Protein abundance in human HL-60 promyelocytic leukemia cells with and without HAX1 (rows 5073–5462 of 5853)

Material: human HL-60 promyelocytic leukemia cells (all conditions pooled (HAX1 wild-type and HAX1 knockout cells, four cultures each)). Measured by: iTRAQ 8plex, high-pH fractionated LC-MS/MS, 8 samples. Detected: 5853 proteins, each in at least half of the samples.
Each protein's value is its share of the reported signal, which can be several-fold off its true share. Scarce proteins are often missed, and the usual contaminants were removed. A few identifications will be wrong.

gene	description	share (ppm)
MOCS2	Molybdopterin synthase catalytic subunit	20
MADD	MAP kinase-activating death domain protein	20
FAM8A1	Protein FAM8A1	20
TMEM245	Transmembrane protein 245	20
LIMK1/LIMK2	LIM domain kinase 1	20
GOLGA7	Golgin subfamily A member 7	20
DNAH5	Dynein axonemal heavy chain 5	20
LONP2	Lon protease homolog 2, peroxisomal	20
AKNA	Microtubule organization protein AKNA	20
SLC25A30	Kidney mitochondrial carrier protein 1	20
TMEM222	Transmembrane protein 222	20
TMEM242	Transmembrane protein 242	20
RCCD1	RCC1 domain-containing protein 1	20
FAM76B	Protein FAM76B	20
COMMD10	COMM domain-containing protein 10	20
PDCD2	Programmed cell death protein 2	20
SMIM12	Small integral membrane protein 12	20
BIRC2	Baculoviral IAP repeat-containing protein 2	20
TEX2	Testis-expressed protein 2	20
TNFAIP2	Tumor necrosis factor alpha-induced protein 2	20
SNAPIN	SNARE-associated protein Snapin	20
CSRP1	Cysteine and glycine-rich protein 1	20
TNFAIP8L2	Tumor necrosis factor alpha-induced protein 8-like protein 2	20
POC1A	POC1 centriolar protein homolog A	20
SVIP	Small VCP/p97-interacting protein	20
FADS2	Acyl-CoA 6-desaturase	20
BRF2	Transcription factor IIIB 50 kDa subunit	20
NFKBIE	NF-kappa-B inhibitor epsilon	20
SCNM1	Sodium channel modifier 1	20
MAD2L1BP	MAD2L1-binding protein	20
TASOR2	Protein TASOR 2	20
SLC12A9	Solute carrier family 12 member 9	20
BRF1	Transcription factor IIIB 90 kDa subunit	20
MRPL42	Large ribosomal subunit protein mL42	20
NRROS	Transforming growth factor beta activator LRRC33	20
YEATS2	YEATS domain-containing protein 2	20
COX7C	Cytochrome c oxidase subunit 7C, mitochondrial	20
SECISBP2	Selenocysteine insertion sequence-binding protein 2	20
FIGNL1	Fidgetin-like protein 1	20
ENOSF1	Mitochondrial enolase superfamily member 1	20
PLS1	Plastin-1	20
CETN2	Centrin-2	20
SIRT6	NAD-dependent protein deacylase sirtuin-6	20
PSTPIP1	Proline-serine-threonine phosphatase-interacting protein 1	20
TBP/TBPL2	TATA-box-binding protein	20
ALG3	Dol-P-Man:Man(5)GlcNAc(2)-PP-Dol alpha-1,3-mannosyltransferase	20
ZNF184	Zinc finger protein 184	20
RING1	E3 ubiquitin-protein ligase RING1	20
R3HDM1	R3H domain-containing protein 1	20
CTDSP1	Carboxy-terminal domain RNA polymerase II polypeptide A small phosphatase 1	20
MAZ	Myc-associated zinc finger protein	20
BAG1	BAG family molecular chaperone regulator 1	19
DPAGT1	UDP-N-acetylglucosamine--dolichyl-phosphate N-acetylglucosaminephosphotransferase	19
SP110	Sp110 nuclear body protein	19
PPP1R2/PPP1R2B	Protein phosphatase inhibitor 2	19
TAOK2	Serine/threonine-protein kinase TAO2	19
GLT8D1	Glycosyltransferase 8 domain-containing protein 1	19
HMGXB4	HMG domain-containing protein 4	19
COX6C	Cytochrome c oxidase subunit 6C	19
SSBP4	Single-stranded DNA-binding protein 4	19
KYAT1	Kynurenine--oxoglutarate transaminase 1	19
CAMKK2	Calcium/calmodulin-dependent protein kinase kinase 2	19
TTC9C	Tetratricopeptide repeat protein 9C	19
PACS1	Phosphofurin acidic cluster sorting protein 1	19
VEZT	Vezatin	19
TMEM9	Proton-transporting V-type ATPase complex assembly regulator TMEM9	19
WDR91	WD repeat-containing protein 91	19
OPA3	Optic atrophy 3 protein	19
RALB	Ras-related protein Ral-B	19
GNB1L	Guanine nucleotide-binding protein subunit beta-like protein 1	19
BLOC1S5	Biogenesis of lysosome-related organelles complex 1 subunit 5	19
B4GALT5	Beta-1,4-galactosyltransferase 5	19
POLG	DNA polymerase subunit gamma-1	19
NAA38	N-alpha-acetyltransferase 38, NatC auxiliary subunit	19
MIDEAS	Mitotic deacetylase-associated SANT domain protein	19
FAM234A	Protein FAM234A	19
PGS1	CDP-diacylglycerol--glycerol-3-phosphate 3-phosphatidyltransferase, mitochondrial	19
ECE1	Endothelin-converting enzyme 1	19
FAM78A	Protein FAM78A	19
MIS12	Protein MIS12 homolog	19
KIN	DNA/RNA-binding protein KIN17	19
GPAM	Glycerol-3-phosphate acyltransferase 1, mitochondrial	19
PLEKHG4	Puratrophin-1	19
MMADHC	Cobalamin trafficking protein CblD	19
AP4B1	AP-4 complex subunit beta-1	19
LGALS8	Galectin-8	19
ECSIT	Evolutionarily conserved signaling intermediate in Toll pathway, mitochondrial	19
FAT1	Protocadherin Fat 1	19
ABHD14B	Putative protein-lysine deacylase ABHD14B	19
ZYG11B	Protein zyg-11 homolog B	19
TSPO	Translocator protein	19
MUL1	Mitochondrial ubiquitin ligase activator of NFKB 1	19
ACAD10	Acyl-CoA dehydrogenase family member 10	19
GLUL	Glutamine synthetase	19
RPP40	Ribonuclease P protein subunit p40	19
ISCA1	Iron-sulfur cluster assembly 1 homolog, mitochondrial	19
SLC38A10	Solute carrier family 38 member 10	19
PPFIA3	Liprin-alpha-3	19
ANKRD11	Ankyrin repeat domain-containing protein 11	19
GNA12	Guanine nucleotide-binding protein subunit alpha-12	19
DESI1	Desumoylating isopeptidase 1	19
CFAP410	Cilia- and flagella-associated protein 410	19
CDK17	Cyclin-dependent kinase 17	18
MAD2L2	Mitotic spindle assembly checkpoint protein MAD2B	18
ZNF280C	Zinc finger protein 280C	18
SDE2	Splicing regulator SDE2	18
SLC20A1	Sodium-dependent phosphate transporter 1	18
SBF1	Myotubularin-related protein 5	18
EMC10	ER membrane protein complex subunit 10	18
SAMD4B	Protein Smaug homolog 2	18
LATS1	Serine/threonine-protein kinase LATS1	18
LIMD1	LIM domain-containing protein 1	18
ALG10B/ALG10	Dol-P-Glc:Glc(2)Man(9)GlcNAc(2)-PP-Dol alpha-1,2-glucosyltransferase	18
SLCO4A1	Solute carrier organic anion transporter family member 4A1	18
ERAP2	Endoplasmic reticulum aminopeptidase 2	18
COP1	E3 ubiquitin-protein ligase COP1	18
PLD3	5'-3' exonuclease PLD3	18
SS18	Protein SSXT	18
PCNX3	Pecanex-like protein 3	18
ACO1	Cytoplasmic aconitate hydratase	18
WHR1	Winged helix repair factor 1	18
ZNF217	Zinc finger protein 217	18
B3GNT2	N-acetyllactosaminide beta-1,3-N-acetylglucosaminyltransferase 2	18
C1GALT1	Glycoprotein-N-acetylgalactosamine 3-beta-galactosyltransferase 1	18
PPP6R2	Serine/threonine-protein phosphatase 6 regulatory subunit 2	18
NAT14	Probable N-acetyltransferase 14	18
JMJD4	2-oxoglutarate and iron-dependent oxygenase JMJD4	18
NXT2	NTF2-related export protein 2	18
SNX10	Sorting nexin-10	18
SGO2	Shugoshin 2	18
LAPTM5	Lysosomal-associated transmembrane protein 5	18
LPCAT4	Lysophospholipid acyltransferase LPCAT4	18
KDM4B	Lysine-specific demethylase 4B	18
ATF7	Cyclic AMP-dependent transcription factor ATF-7	18
CD151	CD151 antigen	18
FBXL20	F-box/LRR-repeat protein 20	18
WDR20	WD repeat-containing protein 20	18
ZNF787	Zinc finger protein 787	18
RP9	Retinitis pigmentosa 9 protein	18
MAP3K11	Mitogen-activated protein kinase kinase kinase 11	18
CHCHD4	Mitochondrial intermembrane space import and assembly protein 40	18
NUBPL	Iron-sulfur cluster transfer protein NUBPL	18
RAP1A	Ras-related protein Rap-1A	18
EEPD1	Endonuclease/exonuclease/phosphatase family domain-containing protein 1	18
MPRIP	Myosin phosphatase Rho-interacting protein	18
USP37	Ubiquitin carboxyl-terminal hydrolase 37	18
CFAP97	Cilia- and flagella-associated protein 97	18
TGFB1	Transforming growth factor beta-1 proprotein	18
RCE1	CAAX prenyl protease 2	18
RAC3	Ras-related C3 botulinum toxin substrate 3	18
RNF149	E3 ubiquitin-protein ligase RNF149	18
RAD23A	UV excision repair protein RAD23 homolog A	18
XPA	DNA repair protein complementing XP-A cells	18
EFR3A	Protein EFR3 homolog A	17
MED6	Mediator of RNA polymerase II transcription subunit 6	17
ANKRD54	Ankyrin repeat domain-containing protein 54	17
FES/FER	Tyrosine-protein kinase Fes/Fps	17
ASF1B	Histone chaperone ASF1B	17
MAP3K1	Mitogen-activated protein kinase kinase kinase 1	17
NHEJ1	Non-homologous end-joining factor 1	17
FCHSD1	F-BAR and double SH3 domains protein 1	17
ROGDI	Protein rogdi homolog	17
ELP4	Elongator complex protein 4	17
CMTR2	Cap-specific mRNA (nucleoside-2'-O-)-methyltransferase 2	17
EPC1	Enhancer of polycomb homolog 1	17
MLF2	Myeloid leukemia factor 2	17
PEX16	Peroxisomal membrane protein PEX16	17
MFN1	Mitofusin-1	17
NUDT19	Acyl-coenzyme A diphosphatase NUDT19	17
STK39	STE20/SPS1-related proline-alanine-rich protein kinase	17
TAF5L	TAF5-like RNA polymerase II p300/CBP-associated factor-associated factor 65 kDa subunit 5L	17
SUFU	Suppressor of fused homolog	17
EBP	3-beta-hydroxysteroid-Delta(8),Delta(7)-isomerase	17
PRKD3	Serine/threonine-protein kinase D3	17
CNNM3	Metal transporter CNNM3	17
IFT172	Intraflagellar transport protein 172 homolog	17
STARD3	StAR-related lipid transfer protein 3	17
CEP97	Centrosomal protein of 97 kDa	17
TRAPPC13	Trafficking protein particle complex subunit 13	17
NEDD4L	E3 ubiquitin-protein ligase NEDD4-like	17
SAC3D1	SAC3 domain-containing protein 1	17
P2RY2	P2Y purinoceptor 2	17
SUPT3H	Transcription initiation protein SPT3 homolog	17
TRIO	Triple functional domain protein	17
ANO6	Anoctamin-6	17
PGGT1B	Geranylgeranyl transferase type-1 subunit beta	17
MXRA7	Matrix-remodeling-associated protein 7	17
AP3S2	AP-3 complex subunit sigma-2	17
LAMA2	Laminin subunit alpha-2	17
TXNL4B	Thioredoxin-like protein 4B	17
TBXAS1	Thromboxane-A synthase	17
DVL3/DVL1P1/DVL1	Segment polarity protein dishevelled homolog DVL-3	17
DENND1C	DENN domain-containing protein 1C	17
BRCA1	Breast cancer type 1 susceptibility protein	17
MGAT1	Alpha-1,3-mannosyl-glycoprotein 2-beta-N-acetylglucosaminyltransferase	17
CCDC174	Coiled-coil domain-containing protein 174	17
RUFY3	Protein RUFY3	17
SIRT7	NAD-dependent protein deacetylase sirtuin-7	17
ALKBH3	Alpha-ketoglutarate-dependent dioxygenase alkB homolog 3	17
XXYLT1	Xyloside xylosyltransferase 1	17
LYST	Lysosomal-trafficking regulator	17
KMT2C	Histone-lysine N-methyltransferase 2C	17
ZNF316	Zinc finger protein 316	17
KIF21A	Kinesin-like protein KIF21A	17
GRK3	G protein-coupled receptor kinase 3	17
MELK	Maternal embryonic leucine zipper kinase	17
TLE4/TLE1	Transducin-like enhancer protein 4	17
RNASE2	Non-secretory ribonuclease	17
MED30	Mediator of RNA polymerase II transcription subunit 30	17
HEATR5A	HEAT repeat-containing protein 5A	17
CLK2	Dual specificity protein kinase CLK2	17
TLR9	Toll-like receptor 9	17
AKAP17A	A-kinase anchor protein 17A	17
SDSL	Serine dehydratase-like	16
DDX59	Probable ATP-dependent RNA helicase DDX59	16
UBE2V1	Ubiquitin-conjugating enzyme E2 variant 1	16
SNAP47	Synaptosomal-associated protein 47	16
CMIP	C-Maf-inducing protein	16
MRPS14	Small ribosomal subunit protein uS14m	16
TARS3	Threonine--tRNA ligase 2, cytoplasmic	16
TOP3A	DNA topoisomerase 3-alpha	16
BLOC1S3	Biogenesis of lysosome-related organelles complex 1 subunit 3	16
TMEM259	Membralin	16
TPRN	Taperin	16
SLC37A4	Glucose-6-phosphate exchanger SLC37A4	16
MCM9	DNA helicase MCM9	16
MTA3	Metastasis-associated protein MTA3	16
DPH7	Diphthine methyltransferase	16
UBE2B	Ubiquitin-conjugating enzyme E2 B	16
MED19	Mediator of RNA polymerase II transcription subunit 19	16
BCL10	B-cell lymphoma/leukemia 10	16
B4GAT1	Beta-1,4-glucuronyltransferase 1	16
FBXL19	F-box/LRR-repeat protein 19	16
ZBTB11	Zinc finger and BTB domain-containing protein 11	16
WDR45B	WD repeat domain phosphoinositide-interacting protein 3	16
GNA15	Guanine nucleotide-binding protein subunit alpha-15	16
SERINC1	Serine incorporator 1	16
C11orf98	Uncharacterized protein C11orf98	16
TMUB1	Transmembrane and ubiquitin-like domain-containing protein 1	16
MSRA	Mitochondrial peptide methionine sulfoxide reductase	16
SDHC	Succinate dehydrogenase cytochrome b560 subunit, mitochondrial	16
MYO19	Unconventional myosin-XIX	16
ZNF428	Zinc finger protein 428	16
SLC16A7	Monocarboxylate transporter 2	16
CKS1B	Cyclin-dependent kinases regulatory subunit 1	16
INSR	Insulin receptor	16
MFSD5	Molybdate-anion transporter	16
TLN2	Talin-2	16
ZNF511	Zinc finger protein 511	16
IFT52	Intraflagellar transport protein 52 homolog	16
EIF4EBP2	Eukaryotic translation initiation factor 4E-binding protein 2	16
TCF3	Transcription factor E2-alpha	16
CEP20	Centrosomal protein 20	16
SNX18	Sorting nexin-18	16
ZC3H12A	Endoribonuclease ZC3H12A	15
TYSND1	Peroxisomal leader peptide-processing protease	15
TMEM237	Transmembrane protein 237	15
AGTRAP	Type-1 angiotensin II receptor-associated protein	15
RALGAPA2	Ral GTPase-activating protein subunit alpha-2	15
GSTCD	Glutathione S-transferase C-terminal domain-containing protein	15
FAM193A	Protein FAM193A	15
MVK	Mevalonate kinase	15
FOSL1	Fos-related antigen 1	15
ZNF780A/ZNF780B	Zinc finger protein 780A	15
C1orf174	UPF0688 protein C1orf174	15
BCKDK	Branched-chain alpha-ketoacid dehydrogenase kinase	15
ORC1	Origin recognition complex subunit 1	15
MED22	Mediator of RNA polymerase II transcription subunit 22	15
RBM4B	RNA-binding protein 4B	15
WDFY2	WD repeat and FYVE domain-containing protein 2	15
GNPDA2	Glucosamine-6-phosphate deaminase 2	15
ITGA6	Integrin alpha-6	15
TAF2	Transcription initiation factor TFIID subunit 2	15
CCDC91	Coiled-coil domain-containing protein 91	15
MTG2	Mitochondrial ribosome-associated GTPase 2	15
USF1	Upstream stimulatory factor 1	15
OGFOD2	2-oxoglutarate and iron-dependent oxygenase domain-containing protein 2	15
AP5S1	AP-5 complex subunit sigma-1	15
ING5/ING4	Inhibitor of growth protein 5	15
TP53I11	Tumor protein p53-inducible protein 11	15
NFIC	Nuclear factor 1 C-type	15
DCP1B	mRNA-decapping enzyme 1B	15
HSPA13	Heat shock 70 kDa protein 13	15
SH2B2	SH2B adapter protein 2	15
RLF	Zinc finger protein Rlf	15
OCIAD2	OCIA domain-containing protein 2	15
RIC1	Guanine nucleotide exchange factor subunit RIC1	15
ZNF768	Zinc finger protein 768	15
GPAT3	Glycerol-3-phosphate acyltransferase 3	15
SAP30BP	SAP30-binding protein	15
PRKCI	Protein kinase C iota type	15
ARAP3	Arf-GAP with Rho-GAP domain, ANK repeat and PH domain-containing protein 3	15
MORF4L2	Mortality factor 4-like protein 2	15
ZNF121	Zinc finger protein 121	15
FBXO6	F-box only protein 6	15
ATG2B	Autophagy-related protein 2 homolog B	15
MTMR12	Myotubularin-related protein 12	15
ZNF143	Zinc finger protein 143	15
SFXN4	Sideroflexin-4	15
WDR13	WD repeat-containing protein 13	15
WASF2	Actin-binding protein WASF2	15
ZNF770	Zinc finger protein 770	15
LRP8	Low-density lipoprotein receptor-related protein 8	15
ABTB2	Ankyrin repeat and BTB/POZ domain-containing protein 2	15
NCOA2	Nuclear receptor coactivator 2	15
NET1	Neuroepithelial cell-transforming gene 1 protein	15
PECAM1	Platelet endothelial cell adhesion molecule	15
MEX3D	RNA-binding protein MEX3D	15
MT-CO1	Cytochrome c oxidase subunit 1	15
TREX1	Three-prime repair exonuclease 1	15
BASP1	Brain acid soluble protein 1	14
FUNDC2	FUN14 domain-containing protein 2	14
SLC30A9	Proton-coupled zinc antiporter SLC30A9, mitochondrial	14
MARCHF5	E3 ubiquitin-protein ligase MARCHF5	14
INPP1	Inositol polyphosphate 1-phosphatase	14
MBIP	MAP3K12-binding inhibitory protein 1	14
ASIC1	Acid-sensing ion channel 1	14
NKAP/NKAPL	NF-kappa-B-activating protein	14
RAB28	Ras-related protein Rab-28	14
ACYP1	Acylphosphatase-1	14
ZNF579	Zinc finger protein 579	14
LRP6	Low-density lipoprotein receptor-related protein 6	14
ZFYVE19	Abscission/NoCut checkpoint regulator	14
YIPF3	Protein YIPF3	14
ARNT	Aryl hydrocarbon receptor nuclear translocator	14
CHST14	Carbohydrate sulfotransferase 14	14
WASF1	Actin-binding protein WASF1	14
ARPC1A	Actin-related protein 2/3 complex subunit 1A	14
SLC25A33	Solute carrier family 25 member 33	14
REXO1	RNA exonuclease 1 homolog	14
CLN5	Bis(monoacylglycero)phosphate synthase CLN5	14
MED21	Mediator of RNA polymerase II transcription subunit 21	14
FNBP4	Formin-binding protein 4	14
TCHP	Trichoplein keratin filament-binding protein	14
CCDC138	Coiled-coil domain-containing protein 138	14
COQ3	Ubiquinone biosynthesis O-methyltransferase, mitochondrial	14
SPNS1	Protein spinster homolog 1	14
FANCG	Fanconi anemia group G protein	14
UBE2E3/UBE2E2	Ubiquitin-conjugating enzyme E2 E3	14
GOLGA8N/GOLGA8O/GOLGA8R/…	Golgin subfamily A member 8N	14
ZNF91	Zinc finger protein 91	14
MTG1	Mitochondrial ribosome-associated GTPase 1	14
AIRIM	AFG2-interacting ribosome maturation factor	14
PPOX	Protoporphyrinogen oxidase	14
MPV17L2	Mpv17-like protein 2	14
GTF3C6	General transcription factor 3C polypeptide 6	14
PHACTR2	Phosphatase and actin regulator 2	14
CDC6	Cell division control protein 6 homolog	14
AMDHD2	N-acetylglucosamine-6-phosphate deacetylase	14
GFER	FAD-linked sulfhydryl oxidase ALR	14
MRPL33	Large ribosomal subunit protein bL33m	14
PLEKHM2	Pleckstrin homology domain-containing family M member 2	14
CDC42EP3	Cdc42 effector protein 3	13
CHKB	Choline/ethanolamine kinase	13
MRPL57	Large ribosomal subunit protein mL63	13
NEMP1	Nuclear envelope integral membrane protein 1	13
RAB12	Ras-related protein Rab-12	13
HMGN3	High mobility group nucleosome-binding domain-containing protein 3	13
COMMD5	COMM domain-containing protein 5	13
CBX4	E3 SUMO-protein ligase CBX4	13
DCTN5	Dynactin subunit 5	13
STARD3NL	STARD3 N-terminal-like protein	13
TMEM223	Transmembrane protein 223	13
PLXNA1/PLXNA3	Plexin-A1	13
THEM4	Acyl-coenzyme A thioesterase THEM4	13
AFF1	AF4/FMR2 family member 1	13
VHL	von Hippel-Lindau disease tumor suppressor	13
NANP	N-acylneuraminate-9-phosphatase	13
RPS29	Small ribosomal subunit protein uS14	13
STIM2	Stromal interaction molecule 2	13
CEP290	Centrosomal protein of 290 kDa	13
CTIF	CBP80/20-dependent translation initiation factor	13
MRPS33	Small ribosomal subunit protein mS33	13
BCL2L1	Bcl-2-like protein 1	13
PRKACB	cAMP-dependent protein kinase catalytic subunit beta	13
CEP83	Centrosomal protein of 83 kDa	13
YAF2	YY1-associated factor 2	13
PPP1R21	Protein phosphatase 1 regulatory subunit 21	13
TRPV2	Transient receptor potential cation channel subfamily V member 2	13
ETV3	ETS translocation variant 3	13
TTC38	Tetratricopeptide repeat protein 38	13
ATRX	Transcriptional regulator ATRX	13
NIN	Ninein	13
ENO2	Gamma-enolase	13
ZNF106	Zinc finger protein 106	13
HYI	Putative hydroxypyruvate isomerase	13
TMC8	Transmembrane channel-like protein 8	13
SEMA4A	Semaphorin-4A	13
GRK6/GRK5	G protein-coupled receptor kinase 6	13
PPP1R11	E3 ubiquitin-protein ligase PPP1R11	13